rpa3 (LOC495401 protein) in Xenopus laevis [Q5U510]

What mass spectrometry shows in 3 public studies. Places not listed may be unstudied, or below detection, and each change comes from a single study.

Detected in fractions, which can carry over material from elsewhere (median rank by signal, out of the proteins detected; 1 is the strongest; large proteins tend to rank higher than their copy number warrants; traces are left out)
* egg extract, chromatin [no. 120 of 1100 (2 studies, 92 to 150)]

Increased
* sperm chromatin re-isolated from Xenopus laevis egg extract; UV-C irradiated DNA vs untreated DNA: 5.4x (n=4)
* chromatin-bound proteins from sperm chromatin incubated in Xenopus laevis egg extract; UV-C (2000 J/m2) treated vs untreated sperm chromatin, both in mock-depleted extract: 15x (n=4)

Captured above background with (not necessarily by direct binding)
* antibody pull-downs from Xenopus laevis egg extract; SCAI-N antibody pull-down vs control IgG: quantified only in SCAI-N (n=4)
* antibody pull-downs from Xenopus laevis egg extract; SCAI-C antibody pull-down vs control IgG: quantified only in SCAI-C (n=4)
* DNA-bead pull-downs from Xenopus laevis egg extract; DNA beads vs control: 40x (n=4)